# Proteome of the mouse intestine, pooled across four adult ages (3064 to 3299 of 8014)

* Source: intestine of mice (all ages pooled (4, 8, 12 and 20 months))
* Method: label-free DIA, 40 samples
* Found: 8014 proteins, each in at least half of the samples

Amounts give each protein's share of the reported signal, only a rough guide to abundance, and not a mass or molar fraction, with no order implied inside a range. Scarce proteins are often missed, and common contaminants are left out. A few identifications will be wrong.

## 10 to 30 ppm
* Abcb8, Mitochondrial potassium channel ATP-binding subunit
* Acaca, Acetyl-CoA carboxylase 1
* Acap2, Arf-GAP with coiled-coil, ANK repeat and PH domain-containing protein 2
* Aga, N(4)-(beta-N-acetylglucosaminyl)-L-asparaginase
* Aip, AH receptor-interacting protein
* Akap1, A-kinase anchor protein 1, mitochondrial
* Akap8, A-kinase anchor protein 8
* Akr1b10, Aldo-keto reductase family 1, member B10 (aldose reductase)
* Akt1s1, Proline-rich AKT1 substrate 1
* Aldh1a2, Retinal dehydrogenase 2
* Ap3m1, AP-3 complex subunit mu-1
* Arfgef2, Brefeldin A-inhibited guanine nucleotide-exchange protein 2
* Bad, Bcl2-associated agonist of cell death
* Baiap2l2, BAR/IMD domain-containing adapter protein 2-like 2
* Baz1b, Tyrosine-protein kinase BAZ1B
* Bckdha, 2-oxoisovalerate dehydrogenase subunit alpha, mitochondrial
* Bend7, BEN domain-containing protein 7
* Brd4, Bromodomain-containing protein 4
* Bst2, Bone marrow stromal antigen 2
* C2cd2l, Phospholipid transfer protein C2CD2L
* C5ar1, C5a anaphylatoxin chemotactic receptor 1
* Cant1, Soluble calcium-activated nucleotidase 1
* Cbfb, Core-binding factor subunit beta
* Ccdc12, Coiled-coil domain-containing protein 12
* Cdkn2aip, CDKN2A-interacting protein
* Cds1, Phosphatidate cytidylyltransferase 1
* Cers2, Ceramide synthase 2
* Cfdp1, Craniofacial development protein 1
* Cfi, Complement factor I
* Cggbp1, CGG triplet repeat-binding protein 1
* Chtop, Chromatin target of PRMT1 protein
* Ciao2b, Cytosolic iron-sulfur assembly component 2B
* Clic6, Chloride intracellular channel protein 6
* Clpx, ATP-dependent clpX-like chaperone, mitochondrial
* Cnp, 2',3'-cyclic-nucleotide 3'-phosphodiesterase
* COA4, Cytochrome c oxidase assembly factor 4 homolog, mitochondrial
* Cobll1, Cordon-bleu protein-like 1
* Cog2, Conserved oligomeric Golgi complex subunit 2
* Cog5, Conserved oligomeric Golgi complex subunit 5
* Commd6, COMM domain-containing protein 6
* Commd9, COMM domain-containing protein 9
* Cops7a, COP9 signalosome complex subunit 7a
* Coq8a, Atypical kinase COQ8A, mitochondrial
* Cpe, Carboxypeptidase E
* Cracdl, Capping protein-inhibiting regulator of actin-like
* Ctps1, CTP synthase 1
* Cutc, Copper homeostasis protein cutC homolog
* Cybc1, Cytochrome b-245 chaperone 1
* Cyp3a44, Cytochrome P450 3A
* Cyp4f16, Cytochrome P450 CYP4F16
* Dctn5, Dynactin subunit 5
* Ddx42, ATP-dependent RNA helicase DDX42
* Deptor, DEP domain-containing mTOR-interacting protein
* Dhcr24, Delta(24)-sterol reductase
* Dhodh, Dihydroorotate dehydrogenase (quinone), mitochondrial
* Dlg3, Disks large homolog 3
* Dnajb6, DnaJ homolog subfamily B member 6
* Dnajc10, DnaJ homolog subfamily C member 10
* Dpp7, Dipeptidyl peptidase 2
* Dut, Deoxyuridine 5'-triphosphate nucleotidohydrolase
* Dynll1, Dynein light chain 1, cytoplasmic
* Dyrk1a, Dual specificity tyrosine-phosphorylation-regulated kinase 1A
* Ece1, Endothelin-converting enzyme 1
* Edc4, Enhancer of mRNA-decapping protein 4
* Efemp1, EGF-containing fibulin-like extracellular matrix protein 1
* Efnb1, Ephrin-B1
* Ehbp1l1, EH domain-binding protein 1-like protein 1
* Eif2b3, Eukaryotic translation initiation factor 2B, subunit 3
* Ero1b, ERO1-like protein beta
* Erp27, Endoplasmic reticulum resident protein 27
* Esyt2, Extended synaptotagmin-2
* Faf1, FAS-associated factor 1
* Fam177a1, Protein FAM177A1
* Fam20b, Glycosaminoglycan xylosylkinase
* Fam98a, Protein FAM98A
* Fcgrt, IgG receptor FcRn large subunit p51
* Fetub, Fetuin-B
* Fhl3, Four and a half LIM domains protein 3
* Filip1l, Filamin A-interacting protein 1-like
* Fis1, Mitochondrial fission 1 protein
* Fnta, Protein farnesyltransferase/geranylgeranyltransferase type-1 subunit alpha
* Frk, Tyrosine-protein kinase FRK
* Fuca2, Plasma alpha-L-fucosidase
* Gapvd1, GTPase-activating protein and VPS9 domain-containing protein 1
* Gdpd2, Glycerophosphoinositol inositolphosphodiesterase GDPD2
* Golga3, Golgin subfamily A member 3
* Golph3, Golgi phosphoprotein 3
* Gucy1a1, Guanylate cyclase soluble subunit alpha-1
* Hid1, Protein HID1
* Hscb, Iron-sulfur cluster co-chaperone protein HscB
* Hspb7, Heat shock protein beta-7
* Hspbp1, Hsp70-binding protein 1
* Ifitm2, Interferon-induced transmembrane protein 2
* Ighv4-1, Immunoglobulin heavy variable 4-1
* Igkv4-58, Immunoglobulin kappa variable 4-58
* Igkv8-28, Immunoglobulin kappa variable 8-28
* Ikbkb, Inhibitor of nuclear factor kappa-B kinase subunit beta
* Impa2, Inositol monophosphatase 2
* Irf5, Interferon regulatory factor 5
* Itih3, Inter-alpha-trypsin inhibitor heavy chain H3
* Jam3, Junctional adhesion molecule C
* Jmjd1c, Probable JmjC domain-containing histone demethylation protein 2C
* Kyat3, Kynurenine--oxoglutarate transaminase 3
* Larp4, La-related protein 4
* Larp4b, La-related protein 4B
* Lonp2, Lon protease homolog 2, peroxisomal
* Lrrfip1, Leucine-rich repeat flightless-interacting protein 1
* Lsm14a, Protein LSM14 homolog A
* Ly75, Lymphocyte antigen 75
* Lyrm4, LYR motif-containing protein 4
* Macrod1, ADP-ribose glycohydrolase MACROD1
* Map2k3, Dual specificity mitogen-activated protein kinase kinase 3
* Mapk14, Mitogen-activated protein kinase 14
* Marcksl1, MARCKS-related protein
* Memo1, Protein MEMO1
* Mgat3, Beta-1,4-mannosyl-glycoprotein 4-beta-N-acetylglucosaminyltransferase
* Mki67, Proliferation marker protein Ki-67
* Mlkl, Mixed lineage kinase domain-like protein
* Mob2, MOB kinase activator 2
* Mrpl17, Large ribosomal subunit protein bL17m
* Mrpl19, Large ribosomal subunit protein bL19m
* Mrpl39, Large ribosomal subunit protein mL39
* Mrpl46, Large ribosomal subunit protein mL46
* Mrpl53, Large ribosomal subunit protein mL53
* Mrps15, Small ribosomal subunit protein uS15m
* Mrps2, Small ribosomal subunit protein uS2m
* Mrps27, Small ribosomal subunit protein mS27
* Mrps35, Small ribosomal subunit protein mS35
* Mrps9, Small ribosomal subunit protein uS9m
* Mrto4, mRNA turnover protein 4 homolog
* Myef2, Myelin expression factor 2
* Myl10, Myosin regulatory light chain 10
* Nat10, RNA cytidine acetyltransferase
* Nceh1, Neutral cholesterol ester hydrolase 1
* Ndufaf2, NADH dehydrogenase [ubiquinone] 1 alpha subcomplex assembly factor 2
* Ndufaf4, NADH dehydrogenase [ubiquinone] 1 alpha subcomplex assembly factor 4
* Necap1, Adaptin ear-binding coat-associated protein 1
* Necap2, Adaptin ear-binding coat-associated protein 2
* Nek9, Serine/threonine-protein kinase Nek9
* Nme3, Nucleoside diphosphate kinase 3
* Npepl1, Probable aminopeptidase NPEPL1
* Ntmt1, N-terminal Xaa-Pro-Lys N-methyltransferase 1
* Nup210, Nuclear pore membrane glycoprotein 210
* Paox, Peroxisomal N(1)-acetyl-spermine/spermidine oxidase
* Parp3, Protein mono-ADP-ribosyltransferase PARP3
* Pawr, PRKC apoptosis WT1 regulator protein
* Pdlim2, PDZ and LIM domain protein 2
* Pds5b, Sister chromatid cohesion protein PDS5 homolog B
* Pgap1, GPI inositol-deacylase
* Phactr4, Phosphatase and actin regulator 4
* Phldb1, Pleckstrin homology-like domain family B member 1
* Pip4k2c, Phosphatidylinositol 5-phosphate 4-kinase type-2 gamma
* Pnpt1, Polyribonucleotide nucleotidyltransferase 1, mitochondrial
* Polr2e, DNA-directed RNA polymerases I, II, and III subunit RPABC1
* Prap1, Proline-rich acidic protein 1
* Prkra, Interferon-inducible double-stranded RNA-dependent protein kinase activator A
* Prpf38b, Pre-mRNA-splicing factor 38B
* Psat1, Phosphoserine aminotransferase
* Psme3ip1, PSME3-interacting protein
* Ptrh2, Peptidyl-tRNA hydrolase 2, mitochondrial
* Pttg1ip, Pituitary tumor-transforming gene 1 protein-interacting protein
* Pxn, Paxillin
* Rab22a, Ras-related protein Rab-22A
* Rab27b, Ras-related protein Rab-27B
* Rab4a, Ras-related protein Rab-4A
* Rabac1, Prenylated Rab acceptor protein 1
* Rabep2, Rab GTPase-binding effector protein 2
* Rabgap1l, Rab GTPase-activating protein 1-like
* Rabl6, Rab-like protein 6
* Rbm5, RNA-binding protein 5
* Reps1, RalBP1-associated Eps domain-containing protein 1
* Rhot1, Mitochondrial Rho GTPase 1
* Rhpn2, Rhophilin-2
* Ripk1, Receptor-interacting serine/threonine-protein kinase 1
* Rnf181, E3 ubiquitin-protein ligase RNF181
* Rpa3, Replication protein A 14 kDa subunit
* Rpl7l1, Large ribosomal subunit protein uL30-like 1
* Rrm1, Ribonucleoside-diphosphate reductase large subunit
* Rsl1d1, Ribosomal L1 domain-containing protein 1
* S100a9, Protein S100-A9
* Safb2, Scaffold attachment factor B2
* Sart3, Spliceosome associated factor 3, U4/U6 recycling protein
* Sdc4, Syndecan-4
* Sema4b, Semaphorin-4B
* Septin4, Septin-4
* Sgce, Epsilon-sarcoglycan
* Sh3bgrl2, SH3 domain-binding glutamic acid-rich-like protein 2
* Shpk, Sedoheptulokinase
* Sigmar1, Sigma non-opioid intracellular receptor 1
* Sirpa, Tyrosine-protein phosphatase non-receptor type substrate 1
* Slain2, SLAIN motif-containing protein 2
* Slc35a4, Probable UDP-sugar transporter protein SLC35A4
* Slc44a2, Choline transporter-like protein 2
* Smarcd2, SWI/SNF-related matrix-associated actin-dependent regulator of chromatin subfamily D member 2
* Smc2, Structural maintenance of chromosomes protein 2
* Spag9, C-Jun-amino-terminal kinase-interacting protein 4
* Sparcl1, SPARC-like protein 1
* Sptlc1, Serine palmitoyltransferase 1
* Sra1, Steroid receptor RNA activator 1
* Srp19, Signal recognition particle 19 kDa protein
* Stk25, Serine/threonine-protein kinase 25
* Stk4, Serine/threonine-protein kinase 4
* Stx17, Syntaxin-17
* Stxbp1, Syntaxin-binding protein 1
* Sult6b2, Sulfotransferase
* Supt5h, Transcription elongation factor SPT5
* Surf6, Surfeit locus protein 6
* Syn2, Synapsin-2
* Tacc1, Transforming acidic coiled-coil-containing protein 1
* Tars2, Threonine--tRNA ligase, mitochondrial
* Tbc1d13, TBC1 domain family member 13
* Tbl1x, F-box-like/WD repeat-containing protein TBL1X
* Tcf4, Transcription factor 4
* Thnsl2, Threonine synthase-like 2
* Thyn1, Thymocyte nuclear protein 1
* Tm9sf1, Transmembrane 9 superfamily member 1
* Tmem97, Sigma intracellular receptor 2
* Tmlhe, Trimethyllysine dioxygenase, mitochondrial
* Tmx4, Thioredoxin-related transmembrane protein 4
* Trip11, Thyroid hormone receptor interactor 11
* Tspan15, Tetraspanin-15
* Tspan31, Tetraspanin-31
* Ttc21b, Tetratricopeptide repeat protein 21B
* Ube2h, Ubiquitin-conjugating enzyme E2 H
* Ubqln4, Ubiquilin-4
* Uck1, Uridine-cytidine kinase 1
* Vgll4, Transcription cofactor vestigial-like protein 4
* Vmp1, Vacuole membrane protein 1
* Vps36, Vacuolar protein-sorting-associated protein 36
* Washc3, WASH complex subunit 3
* Wipf1, WAS/WASL-interacting protein family member 1
* Xrn1, 5'-3' exoribonuclease 1
* Zdhhc13, Palmitoyltransferase ZDHHC13
* Zfand6, AN1-type zinc finger protein 6
* Zfr, Zinc finger RNA-binding protein
* Znf622, Cytoplasmic 60S subunit biogenesis factor ZNF622